Histone H2B (ENSRNOG00000066901), Rattus norvegicus

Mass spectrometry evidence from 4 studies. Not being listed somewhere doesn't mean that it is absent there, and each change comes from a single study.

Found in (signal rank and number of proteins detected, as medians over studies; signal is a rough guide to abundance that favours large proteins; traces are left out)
• cerebellum molecular layer | #280 of 5100 (1 study)
• visual cortex | #230 of 1900 (1 study)
• cerebellar white matter | #440 of 4900 (1 study)
• kidney | #2200 of 5100 (1 study)
• lung | #2300 of 5100 (1 study)

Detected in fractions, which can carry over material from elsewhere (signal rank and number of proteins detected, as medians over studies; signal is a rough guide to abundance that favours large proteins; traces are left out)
• liver, microsomes | #110 of 5400 (1 study)

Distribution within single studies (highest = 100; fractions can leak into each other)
• kidney 100, lung 81, skeletal muscle 37, testis 33

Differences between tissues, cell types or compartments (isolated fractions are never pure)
• Rattus norvegicus; leg muscle vs kidney: 2.4x lower (n=4)
• Rattus norvegicus; testis vs kidney: 2.9x lower (n=4)